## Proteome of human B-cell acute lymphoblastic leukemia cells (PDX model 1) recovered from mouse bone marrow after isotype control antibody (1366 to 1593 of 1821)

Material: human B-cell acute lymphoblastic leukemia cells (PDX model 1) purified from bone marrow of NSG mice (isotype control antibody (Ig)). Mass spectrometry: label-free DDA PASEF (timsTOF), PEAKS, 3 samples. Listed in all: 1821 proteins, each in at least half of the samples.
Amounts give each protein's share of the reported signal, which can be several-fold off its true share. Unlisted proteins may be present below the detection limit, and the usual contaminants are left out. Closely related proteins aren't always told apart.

PCK2 – Phosphoenolpyruvate carboxykinase [GTP], mitochondrial; 36 ppm
LDAH – Lipid droplet-associated hydrolase; 36 ppm
SLC25A22 – Mitochondrial glutamate carrier 1; 36 ppm
RAB5C – Ras-related protein Rab-5C; 36 ppm
DDX3Y – ATP-dependent RNA helicase DDX3Y; 36 ppm
NDUFAF2 – NADH dehydrogenase [ubiquinone] 1 alpha subcomplex assembly factor 2; 36 ppm
ACSL3 – Fatty acid CoA ligase Acsl3; 35 ppm
VASP – Vasodilator-stimulated phosphoprotein; 35 ppm
DCUN1D1 – DCN1-like protein 1; 35 ppm
YBX3 – Y-box-binding protein 3; 35 ppm
ARMC10 – Armadillo repeat-containing protein 10; 35 ppm
DHX38 – Pre-mRNA-splicing factor ATP-dependent RNA helicase PRP16; 35 ppm
PDHA2 – Pyruvate dehydrogenase E1 component subunit alpha, testis-specific form, mitochondrial; 35 ppm
CD79A – B-cell antigen receptor complex-associated protein alpha chain; 35 ppm
NOSIP – Nitric oxide synthase-interacting protein; 35 ppm
RAB6A – Ras-related protein Rab-6A; 35 ppm
PIH1D1 – PIH1 domain-containing protein 1; 35 ppm
MRPL38 – Large ribosomal subunit protein mL38; 35 ppm
CUL2 – Cullin-2; 34 ppm
ABCF3 – ATP-binding cassette sub-family F member 3; 34 ppm
FANCI – Fanconi anemia group I protein; 34 ppm
PAWR – PRKC apoptosis WT1 regulator protein; 34 ppm
MRPS12 – Small ribosomal subunit protein uS12m; 34 ppm
OXA1L – Mitochondrial inner membrane protein OXA1L; 34 ppm
RSL1D1 – Ribosomal L1 domain-containing protein 1; 34 ppm
RDH11 – Retinol dehydrogenase 11; 34 ppm
TBC1D15 – TBC1 domain family member 15; 34 ppm
MRPL37 – Large ribosomal subunit protein mL37; 34 ppm
WFS1 – Wolframin; 33 ppm
ARPC3 – Actin-related protein 2/3 complex subunit 3; 33 ppm
IKBKG – NF-kappa-B essential modulator; 33 ppm
CHRAC1 – Chromatin accessibility complex protein 1; 33 ppm
IVD – Isovaleryl-CoA dehydrogenase, mitochondrial; 33 ppm
HMBS – Porphobilinogen deaminase; 33 ppm
MRPL22 – Large ribosomal subunit protein uL22m; 33 ppm
CLP1 – Polyribonucleotide 5'-hydroxyl-kinase Clp1; 33 ppm
MCAT – Malonyl-CoA-acyl carrier protein transacylase, mitochondrial; 32 ppm
OGFOD1 – Prolyl 3-hydroxylase OGFOD1; 32 ppm
SAP30 – Histone deacetylase complex subunit SAP30; 32 ppm
NFYC – Nuclear transcription factor Y subunit gamma; 32 ppm
RAC2 – Ras-related C3 botulinum toxin substrate 2; 32 ppm
NUBP1 – Cytosolic Fe-S cluster assembly factor NUBP1; 32 ppm
S100A4 – Protein S100-A4; 32 ppm
YEATS4 – YEATS domain-containing protein 4; 32 ppm
TNNC2 – Troponin C, skeletal muscle; 32 ppm
TELO2 – Telomere length regulation protein TEL2 homolog; 32 ppm
GAB1 – GRB2-associated-binding protein 1; 32 ppm
NUB1 – NEDD8 ultimate buster 1; 31 ppm
SLC35A4 – SLC35A4 upstream open reading frame protein; 31 ppm
TMEM205 – Transmembrane protein 205; 31 ppm
FAM98A – Protein FAM98A; 31 ppm
PNO1 – RNA-binding protein PNO1; 31 ppm
VPS16 – Vacuolar protein sorting-associated protein 16 homolog; 31 ppm
UBE2L3 – Ubiquitin-conjugating enzyme E2 L3; 31 ppm
CLPP – ATP-dependent Clp protease proteolytic subunit, mitochondrial; 31 ppm
FAM3C – Protein FAM3C; 31 ppm
NDUFV1 – NADH dehydrogenase [ubiquinone] flavoprotein 1, mitochondrial; 31 ppm
FAM120A – Constitutive coactivator of PPAR-gamma-like protein 1; 30 ppm
SLC44A2 – Choline transporter-like protein 2; 30 ppm
SIGMAR1 – Sigma non-opioid intracellular receptor 1; 30 ppm
PNKP – Bifunctional polynucleotide phosphatase/kinase; 30 ppm
ADISSP – Adipose-secreted signaling protein; 30 ppm
PYCR2 – Pyrroline-5-carboxylate reductase 2; 30 ppm
NOMO2 – BOS complex subunit NOMO2; 30 ppm
ARHGAP4 – Rho GTPase-activating protein 4; 30 ppm
PEA15 – Astrocytic phosphoprotein PEA-15; 30 ppm
TMOD3 – Tropomodulin-3; 30 ppm
CD72 – B-cell differentiation antigen CD72; 30 ppm
LMAN2 – Vesicular integral-membrane protein VIP36; 30 ppm
MORF4L1 – Mortality factor 4-like protein 1; 30 ppm
TRIM65 – E3 ubiquitin-protein ligase TRIM65; 30 ppm
WAS – Actin nucleation-promoting factor WAS; 30 ppm
CYBA – Cytochrome b-245 light chain; 30 ppm
THOC5 – THO complex subunit 5; 30 ppm
SCAMP2 – Secretory carrier-associated membrane protein 2; 30 ppm
MRPS2 – Small ribosomal subunit protein uS2m; 29 ppm
ALDH1B1 – Aldehyde dehydrogenase X, mitochondrial; 29 ppm
IDH3G – Isocitrate dehydrogenase [NAD] subunit gamma, mitochondrial; 29 ppm
MRPS21 – Small ribosomal subunit protein bS21m; 29 ppm
ARL8A – ADP-ribosylation factor-like protein 8A; 29 ppm
UBE2V1 – Ubiquitin-conjugating enzyme E2 variant 1; 29 ppm
ANKFY1 – Rabankyrin-5; 29 ppm
ATP5F1E – ATP synthase F(1) complex subunit epsilon, mitochondrial; 28 ppm
DSP – Desmoplakin; 28 ppm
MPDU1 – Mannose-P-dolichol utilization defect 1 protein; 28 ppm
NECAP2 – Adaptin ear-binding coat-associated protein 2; 28 ppm
PSMB10 – Proteasome subunit beta type-10; 28 ppm
UIMC1 – BRCA1-A complex subunit RAP80; 28 ppm
SNAP29 – Synaptosomal-associated protein 29; 28 ppm
GTF3C3 – General transcription factor 3C polypeptide 3; 28 ppm
AKAP8 – A-kinase anchor protein 8; 28 ppm
GLRX5 – Glutaredoxin-related protein 5, mitochondrial; 28 ppm
DNAJB11 – DnaJ homolog subfamily B member 11; 28 ppm
BID – BH3-interacting domain death agonist; 28 ppm
RNPEP – Aminopeptidase B; 27 ppm
HM13 – Signal peptide peptidase; 27 ppm
ARL1 – ADP-ribosylation factor-like protein 1; 27 ppm
CDK13 – Cyclin-dependent kinase 13; 27 ppm
TRIM22 – E3 ubiquitin-protein ligase TRIM22; 27 ppm
HSDL2 – Hydroxysteroid dehydrogenase-like protein 2; 27 ppm
NFS1 – Cysteine desulfurase; 27 ppm
PDCL3 – Phosducin-like protein 3; 27 ppm
UQCRQ – Cytochrome b-c1 complex subunit 8; 27 ppm
PRMT3 – Protein arginine N-methyltransferase 3; 27 ppm
RANBP1 – Ran-specific GTPase-activating protein; 27 ppm
PPP6R3 – Serine/threonine-protein phosphatase 6 regulatory subunit 3; 27 ppm
MRPL2 – Large ribosomal subunit protein uL2m; 27 ppm
CD37 – Leukocyte antigen CD37; 27 ppm
KPNA3 – Importin subunit alpha-4; 27 ppm
C11orf98 – Uncharacterized protein C11orf98; 27 ppm
GGH – Gamma-glutamyl hydrolase; 27 ppm
BCR – Breakpoint cluster region protein; 27 ppm
CWC15 – Spliceosome-associated protein CWC15 homolog; 26 ppm
PCF11 – Pre-mRNA cleavage complex 2 protein Pcf11; 26 ppm
SPCS3 – Signal peptidase complex subunit 3; 26 ppm
MGME1 – Mitochondrial genome maintenance exonuclease 1; 26 ppm
EIF1AX – Eukaryotic translation initiation factor 1A, X-chromosomal; 26 ppm
UQCRFS1 – Cytochrome b-c1 complex subunit Rieske, mitochondrial; 26 ppm
TMED2 – Transmembrane emp24 domain-containing protein 2; 26 ppm
HIRIP3 – HIRA-interacting protein 3; 26 ppm
MAZ – Myc-associated zinc finger protein; 26 ppm
ZC3HC1 – Zinc finger C3HC-type protein 1; 26 ppm
NAT10 – RNA cytidine acetyltransferase; 26 ppm
POLR2C – DNA-directed RNA polymerase II subunit RPB3; 25 ppm
GTF3C5 – General transcription factor 3C polypeptide 5; 25 ppm
ARMT1 – Damage-control phosphatase ARMT1; 25 ppm
SLC2A5 – Solute carrier family 2, facilitated glucose transporter member 5; 25 ppm
DIDO1 – Death-inducer obliterator 1; 25 ppm
CHMP2A – Charged multivesicular body protein 2a; 25 ppm
GMDS – GDP-mannose 4,6 dehydratase; 25 ppm
BROX – BRO1 domain-containing protein BROX; 25 ppm
SPC24 – Kinetochore protein Spc24; 25 ppm
SDF2L1 – Stromal cell-derived factor 2-like protein 1; 25 ppm
LSM14B – Protein LSM14 homolog B; 25 ppm
ALG5 – Dolichyl-phosphate beta-glucosyltransferase; 25 ppm
LMNA – Prelamin-A/C; 24 ppm
AGO2 – Protein argonaute-2; 24 ppm
ATXN3 – Ataxin-3; 24 ppm
TXLNG – Gamma-taxilin; 24 ppm
METTL1 – tRNA (guanine-N(7)-)-methyltransferase; 24 ppm
DUSP12 – Dual specificity protein phosphatase 12; 24 ppm
MRPS15 – Small ribosomal subunit protein uS15m; 24 ppm
RDH14 – Retinol dehydrogenase 14; 24 ppm
NPM3 – Nucleoplasmin-3; 24 ppm
POLR2L – DNA-directed RNA polymerases I, II, and III subunit RPABC5; 24 ppm
FNTA – Protein farnesyltransferase/geranylgeranyltransferase type-1 subunit alpha; 24 ppm
CD40 – Tumor necrosis factor receptor superfamily member 5; 24 ppm
RHOT2 – Mitochondrial Rho GTPase 2; 24 ppm
ICAM3 – Intercellular adhesion molecule 3; 23 ppm
EXOSC6 – Exosome complex component MTR3; 23 ppm
RFTN1 – Raftlin; 23 ppm
UQCC2 – Ubiquinol-cytochrome c reductase complex assembly factor 2; 23 ppm
ACTR10 – Actin-related protein 10; 23 ppm
LAMTOR2 – Ragulator complex protein LAMTOR2; 23 ppm
TP53BP1 – TP53-binding protein 1; 23 ppm
KIF4A – Chromosome-associated kinesin KIF4A; 23 ppm
SPCS2 – Signal peptidase complex subunit 2; 23 ppm
PRIM2 – DNA primase large subunit; 23 ppm
PPP4R2 – Serine/threonine-protein phosphatase 4 regulatory subunit 2; 23 ppm
PKN1 – Serine/threonine-protein kinase N1; 23 ppm
ROCK1 – Rho-associated protein kinase 1; 23 ppm
ISY1 – Pre-mRNA-splicing factor ISY1 homolog; 23 ppm
TKFC – Triokinase/FMN cyclase; 22 ppm
TFB2M – Dimethyladenosine transferase 2, mitochondrial; 22 ppm
MGMT – Methylated-DNA--protein-cysteine methyltransferase; 22 ppm
PPP2R5E – Serine/threonine-protein phosphatase 2A 56 kDa regulatory subunit epsilon isoform; 22 ppm
HLA-DPA1 – HLA class II histocompatibility antigen, DP alpha 1 chain; 22 ppm
ANAPC7 – Anaphase-promoting complex subunit 7; 22 ppm
GTF2IRD2 – General transcription factor II-I repeat domain-containing protein 2A; 22 ppm
TRIAP1 – TP53-regulated inhibitor of apoptosis 1; 22 ppm
TMED4 – Transmembrane emp24 domain-containing protein 4; 22 ppm
CD22 – B-cell receptor CD22; 22 ppm
COTL1 – Coactosin-like protein; 22 ppm
NHLRC2 – NHL repeat-containing protein 2; 22 ppm
USF1 – Upstream stimulatory factor 1; 22 ppm
FN3KRP – Ketosamine-3-kinase; 22 ppm
CFAP298 – Cilia- and flagella-associated protein 298; 22 ppm
NUDT1 – Oxidized purine nucleoside triphosphate hydrolase; 22 ppm
MTX2 – Metaxin-2; 22 ppm
TBC1D5 – TBC1 domain family member 5; 22 ppm
HLA-DRB1 – HLA class II histocompatibility antigen, DRB1 beta chain; 21 ppm
PPP2R5D – Serine/threonine-protein phosphatase 2A 56 kDa regulatory subunit delta isoform; 21 ppm
RBM7 – RNA-binding protein 7; 21 ppm
RCN2 – Reticulocalbin-2; 21 ppm
CEP41 – Centrosomal protein of 41 kDa; 21 ppm
GLUL – Glutamine synthetase; 21 ppm
CCDC97 – Coiled-coil domain-containing protein 97; 21 ppm
MLLT11 – Protein AF1q; 21 ppm
GINS4 – DNA replication complex GINS protein SLD5; 21 ppm
EP300 – Histone acetyltransferase p300; 21 ppm
KCNAB2 – Voltage-gated potassium channel subunit beta-2; 21 ppm
CCDC51 – Mitochondrial potassium channel; 21 ppm
NUSAP1 – Nucleolar and spindle-associated protein 1; 21 ppm
KRI1 – Protein KRI1 homolog; 21 ppm
PRKD2 – Serine/threonine-protein kinase D2; 21 ppm
POU2F2 – POU domain, class 2, transcription factor 2; 21 ppm
ELP1 – Elongator complex protein 1; 20 ppm
GTF2B – Transcription initiation factor IIB; 20 ppm
CUX1 – Protein CASP; 20 ppm
SRPRB – Signal recognition particle receptor subunit beta; 20 ppm
GYG1 – Glycogenin-1; 20 ppm
YKT6 – Synaptobrevin homolog YKT6; 20 ppm
ICAM1 – Intercellular adhesion molecule 1; 20 ppm
TTC27 – Tetratricopeptide repeat protein 27; 20 ppm
CLPB – Mitochondrial disaggregase; 20 ppm
CNOT2 – CCR4-NOT transcription complex subunit 2; 20 ppm
NSUN5P1 – Putative NOL1/NOP2/Sun domain family member 5B; 19 ppm
SS18 – Protein SSXT; 19 ppm
PPP6R1 – Serine/threonine-protein phosphatase 6 regulatory subunit 1; 19 ppm
DDX54 – ATP-dependent RNA helicase DDX54; 19 ppm
WAPL – Wings apart-like protein homolog; 19 ppm
TRAPPC3 – Trafficking protein particle complex subunit 3; 19 ppm
IDH1 – Isocitrate dehydrogenase [NADP] cytoplasmic; 19 ppm
GTPBP4 – GTP-binding protein 4; 19 ppm
NUDT19 – Acyl-coenzyme A diphosphatase NUDT19; 19 ppm
EMC1 – ER membrane protein complex subunit 1; 19 ppm
TMT1A – Thiol S-methyltransferase TMT1A; 19 ppm
TSTD1 – Thiosulfate:glutathione sulfurtransferase; 19 ppm
EML4 – Echinoderm microtubule-associated protein-like 4; 19 ppm
MMS19 – MMS19 nucleotide excision repair protein homolog; 19 ppm
PDF – Peptide deformylase, mitochondrial; 18 ppm
DDOST – Dolichyl-diphosphooligosaccharide--protein glycosyltransferase 48 kDa subunit; 18 ppm
AGFG1 – Arf-GAP domain and FG repeat-containing protein 1; 18 ppm
ARPP19 – cAMP-regulated phosphoprotein 19; 18 ppm
MRPL33 – Large ribosomal subunit protein bL33m; 18 ppm
DGUOK – Deoxyguanosine kinase, mitochondrial; 18 ppm
NUCB1 – Nucleobindin-1; 18 ppm
FAR1 – Fatty acyl-CoA reductase 1; 18 ppm